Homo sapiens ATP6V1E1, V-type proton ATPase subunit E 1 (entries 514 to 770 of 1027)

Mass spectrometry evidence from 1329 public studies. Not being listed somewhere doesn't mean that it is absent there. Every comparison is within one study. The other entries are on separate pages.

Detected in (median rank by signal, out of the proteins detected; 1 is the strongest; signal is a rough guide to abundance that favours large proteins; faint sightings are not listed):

- OV81.2 cells	no. 1800 of 7200 (1 study)
- SGBS preadipocytes	no. 1100 of 2600 (1 study)
- T24 cells	no. 1600 of 5700 (3 studies, 970 to 1600)
- lung microvascular endothelial cells	no. 1500 of 4600 (1 study)
- CD4+CCR6+ T cells	no. 1500 of 5000 (1 study)
- MKL-1 cells (Homo sapiens with Merkel cell polyomavirus)	no. 1400 of 3900 (1 study)
- RKO cells	no. 1600 of 5200 (7 studies, 1000 to 2500)
- A375 cells	no. 1700 of 6000 (13 studies, middle half 1500 to 2200)
- SK-N-SH cells (Homo sapiens with Severe acute respiratory syndrome coronavirus 2)	no. 1500 of 4600 (1 study)
- myoblasts	no. 1100 of 2700 (2 studies, 950 to 1300)
- astrocytes	no. 1500 of 4800 (2 studies, 870 to 2200)
- femoral artery	no. 1300 of 3600 (1 study)
- metastatic tumor	no. 1000 of 2100 (1 study)
- trigeminal ganglion	no. 1000 of 2300 (1 study)
- liver sinusoidal endothelial cells	no. 1800 of 6800 (1 study)
- ovarian clear cell carcinoma cells	no. 1700 of 6100 (1 study)
- SW1463 cells	no. 2000 of 8600 (1 study)
- Hs 766T cells	no. 1100 of 2700 (1 study)
- OVSAHO cells	no. 1600 of 5000 (1 study)
- cultured cancer cells	no. 2000 of 8300 (1 study)
- Caco-2 cells	no. 1500 of 4900 (6 studies, 26 to 2900)
- SK-BR-3 cells	no. 1600 of 5600 (3 studies, 1200 to 1900)
- LS180 cells	no. 2300 of 11000 (1 study)
- colorectal adenoma	no. 1600 of 5200 (2 studies, 1200 to 2000)
- A375R cells	no. 1700 of 5600 (1 study)
- U251 cells	no. 1600 of 5400 (3 studies, 910 to 1700)
- PNT1A cells	no. 1600 of 5300 (1 study)
- bone marrow reticulocytes	no. 920 of 1700 (1 study)
- SNU-C5 cells	no. 2000 of 8000 (1 study)
- A549-hACE2 cells (Homo sapiens with Severe acute respiratory syndrome coronavirus 2)	no. 1800 of 6700 (1 study)
- adrenal gland	no. 1800 of 6300 (3 studies, 380 to 1900)
- HGEK-16 gingival keratinocytes (Homo sapiens with Aggregatibacter aphrophilus)	no. 1300 of 3300 (1 study)
- renal proximal tubular epithelial cells (Homo sapiens with BK polyomavirus)	no. 1900 of 7500 (1 study)
- urothelial tumor cells	no. 1400 of 3700 (1 study)
- outer annulus fibrosus	no. 870 of 1500 (1 study)
- HGEK-16 gingival keratinocytes (Homo sapiens with Aggregatibacter aphrophilus with Aggregatibacter actinomycetemcomitans)	no. 1300 of 3300 (1 study)
- pleura	no. 1700 of 5500 (1 study)
- Huh7 cells (Homo sapiens with SARS coronavirus)	no. 1800 of 6500 (1 study)
- SK-N-BE(2) cells (Homo sapiens with Human alphaherpesvirus 3)	no. 1700 of 5600 (1 study)
- HepAD38 cells	no. 1500 of 4400 (1 study)
- alveolar type 2 epithelial cells	no. 1100 of 2600 (1 study)
- colon mucosa	no. 1400 of 3700 (4 studies, 1100 to 1700)
- renal proximal tubular epithelial cells	no. 2000 of 7500 (1 study)
- low-density neutrophils	no. 1300 of 3200 (1 study)
- MDA-MB-435 cells	no. 1000 of 2000 (1 study)
- IMR-32 cells	no. 1300 of 3200 (1 study)
- heart	no. 1500 of 4200 (3 studies, 970 to 2600)
- CuFi-5 cells	no. 1400 of 3700 (1 study)
- KG-1 cells	no. 1800 of 6000 (1 study)
- air-liquid interface bronchial epithelial cultures (Homo sapiens with Rhinovirus C)	no. 1000 of 1900 (1 study)
- right ventricle myocardium	no. 1200 of 2600 (1 study)
- HMy2.C1R cells	no. 2000 of 7700 (1 study)
- AC16 cells (Homo sapiens with Severe acute respiratory syndrome coronavirus 2)	no. 1500 of 4400 (1 study)
- MUTZ-3 cells	no. 1500 of 4200 (1 study)
- HBEC3-KT cells	no. 1600 of 4600 (1 study)
- epidermis	no. 1000 of 2100 (2 studies, 510 to 1600)
- adipose tissue mast cells	no. 1300 of 3000 (1 study)
- naive T cells	no. 1700 of 5400 (1 study)
- liver	no. 1600 of 4700 (20 studies, middle half 1500 to 2000)
- MCF10A cells	no. 1600 of 4500 (10 studies, middle half 1300 to 1600)
- PC-3 cells	no. 1700 of 5200 (9 studies, middle half 1100 to 1900)
- glioblastoma stem cells	no. 1400 of 3400 (1 study)
- OCI-AML3 cells	no. 1700 of 5100 (2 studies, 1600 to 1700)
- GP2d cells	no. 1800 of 6200 (1 study)
- seminal vesicle	no. 1000 of 1800 (1 study)
- A549 cells (Homo sapiens with Severe acute respiratory syndrome coronavirus 2)	no. 1500 of 4100 (4 studies, 840 to 1800)
- left atrium	no. 1700 of 5300 (1 study)
- HepaRG cells	no. 1100 of 2200 (3 studies, 1000 to 1400)
- jejunal mucosa	no. 1900 of 6400 (1 study)
- jejunal enteroids	no. 1900 of 6700 (1 study)
- SaOS-2 cells	no. 1700 of 5400 (2 studies, 1400 to 2100)
- internal thoracic artery endothelial cells	no. 1300 of 3000 (1 study)
- subcutaneous adipose tissue	no. 1600 of 4800 (2 studies, 1300 to 2000)
- MCF-7 cells	no. 1700 of 5200 (26 studies, middle half 1500 to 2300)
- TT cells	no. 2100 of 8100 (1 study)
- MDA-MB-231 cells	no. 1700 of 4900 (31 studies, middle half 1200 to 1900)
- Huh1 cells	no. 1800 of 5900 (2 studies, 1800 to 1900)
- enteroids	no. 1900 of 6300 (1 study)
- thoracic aorta	no. 2000 of 6800 (1 study)
- OECM-1 cells	no. 2000 of 6700 (1 study)
- HGEK-16 gingival keratinocytes	no. 1300 of 3100 (1 study)
- bone marrow stromal stem cells	no. 1500 of 3700 (1 study)
- frontal lobe	no. 1300 of 3000 (1 study)
- C-28/I2 cells	no. 1500 of 3800 (1 study)
- H441 cells	no. 2100 of 7700 (2 studies, 2000 to 2300)
- glomerulus	no. 920 of 1400 (3 studies, 650 to 1000)
- infrarenal aorta	no. 1200 of 2300 (1 study)
- aortic valve	no. 1500 of 3800 (1 study)
- HEL92.1.7 cells	no. 1900 of 5800 (1 study)
- COR-L24 cells	no. 2200 of 8500 (1 study)
- PLB-985 cells	no. 1900 of 5900 (1 study)
- uterine fluid	no. 1200 of 2400 (1 study)
- carotid artery	no. 1100 of 2200 (1 study)
- T-REx-293 cells	no. 2000 of 7100 (2 studies, 1700 to 2400)
- NCI-H23 cells	no. 1900 of 6100 (2 studies, 1500 to 2300)
- HMEC-1 cells	no. 1400 of 3300 (1 study)
- HEK293A cells	no. 1600 of 4400 (1 study)
- tumor pericytes	no. 1800 of 5600 (1 study)
- RERF-LC-KJ cells	no. 1400 of 3300 (1 study)
- HCCLM3 cells	no. 1900 of 5800 (1 study)
- NCI-H2030 cells	no. 1800 of 5600 (2 studies, 1500 to 2200)
- DAOY cells	no. 1900 of 5900 (2 studies, 1700 to 2100)
- Tig120 fibroblasts	no. 1400 of 3500 (1 study)
- MOLT-4 cells	no. 1800 of 5000 (1 study)
- heart left ventricle	no. 1800 of 5500 (3 studies, 1500 to 2100)
- thyroid	no. 1100 of 1900 (3 studies, 760 to 1500)
- prostate	no. 1200 of 2500 (3 studies, 820 to 1500)
- UT-7 cells	no. 1900 of 5900 (1 study)
- bile duct	no. 1700 of 4600 (1 study)
- liver microtissues	no. 900 of 1300 (1 study)
- intervertebral disc	no. 930 of 1400 (1 study)
- iPSC-derived cardiac cells	no. 2100 of 6800 (1 study)
- SK-MEL-147 cells	no. 2200 of 8000 (1 study)
- 3D bone model	no. 1400 of 3300 (1 study)
- JeKo-1 cells	no. 1900 of 5500 (1 study)
- hCMEC/D3 cells	no. 1900 of 5500 (2 studies, 1100 to 2600)
- N/TERT-1 keratinocytes	no. 2100 of 6900 (1 study)
- NT2-D1 cells	no. 1800 of 4800 (1 study)
- primary hepatocytes	no. 1900 of 5400 (2 studies, 1500 to 2200)
- gastric tumor tissue immune cells	no. 1000 of 1600 (1 study)
- brain microvascular endothelial cells	no. 1800 of 4900 (5 studies, 1600 to 2000)
- A673 cells	no. 2000 of 5900 (2 studies, 1700 to 2200)
- HSMM-C3 cells	no. 1600 of 4100 (1 study)
- trophectoderm stem cells	no. 1400 of 3000 (1 study)
- PSN1 cells	no. 2400 of 8900 (1 study)
- A1847 cells	no. 1700 of 4400 (1 study)
- left ventricle	no. 1800 of 5000 (5 studies, 1100 to 3200)
- T2 cells	no. 1800 of 4700 (1 study)
- HCT-15 cells	no. 2000 of 5900 (2 studies, 1600 to 2400)
- platelets	no. 1500 of 3300 (6 studies, 910 to 2000)
- MO3.13 cells	no. 1200 of 2000 (1 study)
- AsPC-1 cells	no. 1600 of 4000 (3 studies, 1500 to 1900)
- SKOV3-IP1 cells	no. 2100 of 6300 (1 study)
- CD4+ T cells	no. 2300 of 7700 (2 studies, 2200 to 2400)
- H1944 cells	no. 1300 of 2700 (1 study)
- colon submucosa/wall	no. 1400 of 3000 (1 study)
- urothelial tumoroids	no. 1600 of 3800 (1 study)
- 1BR3-hTERT cells	no. 2300 of 7400 (1 study)
- JSQ-3 cells	no. 1500 of 3300 (1 study)
- H4 neuroglioma cells	no. 1600 of 3500 (1 study)
- lymphoblastoid cells	no. 1600 of 3600 (2 studies, 1300 to 1800)
- LN-229 cells	no. 1400 of 2900 (1 study)
- colorectal tumor	no. 1700 of 4000 (5 studies, 1000 to 1900)
- activated CD4+ T cells	no. 1600 of 3400 (1 study)
- pancreas	no. 1400 of 2600 (5 studies, 750 to 2400)
- urine	no. 1200 of 2100 (2 studies, 1100 to 1400)
- HGEK-16 gingival keratinocytes (Homo sapiens with Aggregatibacter actinomycetemcomitans)	no. 1500 of 3300 (1 study)
- SQ20B cells	no. 1500 of 3200 (1 study)
- SF188 cells	no. 1400 of 2800 (1 study)
- PANC-1 and stellate cell co-culture	no. 1200 of 2000 (1 study)
- NCI-H1650 cells	no. 1600 of 3300 (1 study)
- Huh7 xenograft tumor (Homo sapiens with Mus musculus)	no. 1800 of 4400 (1 study)
- imBMEP-A cells	no. 1600 of 3500 (1 study)
- PeTa cells	no. 1700 of 3700 (1 study)
- intracellular in epithelial cells (Pseudomonas aeruginosa with Homo sapiens)	no. 1800 of 4200 (1 study)
- skin tumor	no. 2200 of 6500 (1 study)
- 143B cells	no. 1800 of 4500 (1 study)
- neural stem cells	no. 2500 of 8400 (2 studies, 1600 to 3500)
- tumor interstitial fluid	no. 1300 of 2200 (1 study)
- SD-1 cells	no. 2100 of 5700 (1 study)
- A431 cells	no. 2500 of 7900 (3 studies, 950 to 2700)
- WaGa cells (Homo sapiens with Merkel cell polyomavirus)	no. 1800 of 4200 (1 study)
- HFE145 cells	no. 1400 of 2400 (1 study)
- H4 cells	no. 2000 of 5100 (1 study)
- BLM cells	no. 2400 of 7700 (1 study)
- AGS cells	no. 2000 of 5300 (3 studies, 1600 to 2100)
- UM-UC-3 cells	no. 2000 of 5200 (1 study)
- colon organoids	no. 1600 of 3300 (3 studies, 920 to 1800)
- ERα-CALUX cells	no. 1900 of 4700 (1 study)
- LNCaP-abl cells	no. 1200 of 1900 (1 study)
- SK-N-SH cells	no. 1600 of 3300 (1 study)
- HPDE cells	no. 1400 of 2500 (1 study)
- RS4;11 cells	no. 2200 of 5800 (1 study)
- HL-60 cells	no. 2200 of 5800 (2 studies, 1900 to 2400)
- HK-2 cells (Homo sapiens with Severe acute respiratory syndrome coronavirus 2)	no. 1900 of 4300 (1 study)
- kidney organoids	no. 1700 of 3500 (1 study)
- cervical squamous cell carcinoma cells	no. 2300 of 6300 (1 study)
- hepatocytes	no. 1800 of 4100 (7 studies, 1400 to 3300)
- LM3 cells	no. 2100 of 5300 (1 study)
- thrombus	no. 1400 of 2300 (1 study)
- UPMM2 cells	no. 1600 of 3000 (1 study)
- RH36 cells	no. 1900 of 4300 (1 study)
- urothelial cells	no. 2500 of 7500 (1 study)
- H226 cells	no. 1600 of 3100 (1 study)
- bone marrow plasma cells	no. 1800 of 3900 (1 study)
- urothelial cells (Homo sapiens with BK polyomavirus)	no. 2500 of 7500 (1 study)
- 2102Ep cells	no. 1600 of 3200 (1 study)
- A549 cells (Homo sapiens with Human adenovirus C serotype 5)	no. 2200 of 5600 (1 study)
- SK-N-SH cells (Homo sapiens with West Nile virus)	no. 1600 of 3200 (1 study)
- Ewing sarcoma xenograft tumors (Homo sapiens with Mus musculus)	no. 2200 of 5600 (1 study)
- skeletal muscle fibers	no. 1400 of 2400 (3 studies, 1300 to 1600)
- iPS cells	no. 1800 of 3800 (4 studies, 1200 to 2200)
- hepatocyte spheroids	no. 1700 of 3200 (3 studies, 1300 to 1800)
- sputum	no. 1500 of 2600 (1 study)
- induced regulatory T cells	no. 1700 of 3500 (1 study)
- myocardium	no. 2300 of 6000 (1 study)
- ventricular zone	no. 1500 of 2600 (1 study)
- A431/CCKBR cells	no. 1800 of 3500 (1 study)
- right atrial appendage	no. 1900 of 3900 (1 study)
- SW480 and SW620 cells	no. 1800 of 3700 (1 study)
- CD34+ bone marrow cells	no. 1900 of 4100 (1 study)
- HMC3 cells	no. 2700 of 8100 (2 studies, 1900 to 3500)
- soleus muscle	no. 2100 of 4700 (2 studies, 1800 to 2400)
- NUGC-4 cells	no. 1500 of 2300 (1 study)
- HD-MB03 cells	no. 2000 of 4300 (2 studies, 1500 to 2500)
- Kasumi-1 cells	no. 2200 of 5000 (2 studies, 1800 to 2500)
- H1688 cells	no. 1400 of 2200 (1 study)
- nasal epithelium ALI culture (Homo sapiens with Severe acute respiratory syndrome coronavirus 2)	no. 2000 of 4300 (1 study)
- NCI-H1975 cells	no. 2800 of 7900 (1 study)
- bladder cancer cell lines	no. 2200 of 4900 (1 study)
- HUVEC-CS cells	no. 2400 of 5900 (1 study)
- nasal epithelium ALI culture	no. 2100 of 4300 (1 study)
- EGI-1 cells	no. 2400 of 5800 (1 study)
- brainstem organoids	no. 1700 of 3000 (1 study)
- SK-N-SH cells (Homo sapiens with Japanese encephalitis virus)	no. 1800 of 3200 (1 study)
- interventricular septum	no. 2300 of 5400 (1 study)
- urinary bladder	no. 2100 of 4600 (1 study)
- diffuse intrinsic pontine glioma cells	no. 1600 of 2600 (1 study)
- Flp-In T-REx 293 cells	no. 2900 of 8300 (1 study)
- SCC-25 cells	no. 1800 of 3300 (1 study)
- OVCAR-8 cells	no. 2100 of 4100 (2 studies, 1400 to 2700)
- HBLAK cells	no. 1600 of 2400 (1 study)
- aortic smooth muscle cells	no. 2300 of 5300 (1 study)
- meningioma	no. 1500 of 2100 (1 study)
- regulatory T cells	no. 1800 of 3100 (1 study)
- H1975 cells	no. 1800 of 3000 (1 study)
- Caki-1 cells	no. 1500 of 2200 (1 study)
- cardiac organoids	no. 2400 of 5200 (2 studies, 2300 to 2500)
- cytotrophoblast progenitor cells	no. 1800 of 2900 (1 study)
- cultured breast cell line	no. 2800 of 6900 (1 study)
- Capan-2 cells	no. 2300 of 4900 (1 study)
- CD3+ T cells	no. 1900 of 3100 (1 study)
- conventional CD4+ T cells	no. 1800 of 3000 (1 study)
- UPMM3 cells	no. 1900 of 3200 (1 study)
- hTERT-BJ-5ta fibroblasts	no. 1600 of 2300 (1 study)
- skeletal muscle	no. 1800 of 2700 (7 studies, 1300 to 2700)
- PEO1 cells	no. 2700 of 6300 (1 study)
- Expi293F cells	no. 2000 of 3400 (1 study)
- endometrium	no. 2200 of 4000 (1 study)
- D283 Med cells	no. 3500 of 9600 (1 study)
- ileum	no. 2200 of 3500 (1 study)
- Panc 10.05 cells	no. 2700 of 5500 (1 study)
- SCC61 cells	no. 2100 of 3300 (1 study)
- bronchoalveolar lavage fluid	no. 2500 of 4600 (1 study)
- NCI-H838 cells	no. 2100 of 3100 (1 study)
- OE33 cells	no. 2800 of 5500 (1 study)
- stem cell-derived cardiomyocyte aggregates	no. 2400 of 4000 (1 study)
- metastatic pancreatic ductal adenocarcinoma tumor	no. 3300 of 7000 (1 study)
- HSC-6 cells	no. 2300 of 3200 (1 study)
- SCaBER cells	no. 2900 of 5400 (1 study)
- iPSC-derived cardioids	no. 2700 of 4600 (1 study)
- HPAF-II cells	no. 2900 of 4900 (1 study)
- HFF cells infected with parasites (Toxoplasma gondii with Homo sapiens)	no. 2700 of 4000 (1 study)
- SU.86.86 cells	no. 3900 of 7900 (1 study)
- KYSE-270 cells	no. 4100 of 8300 (1 study)
- Hep3B2.1-7 cells	no. 4000 of 6600 (1 study)
- SNU-423 cells	no. 4000 of 6600 (1 study)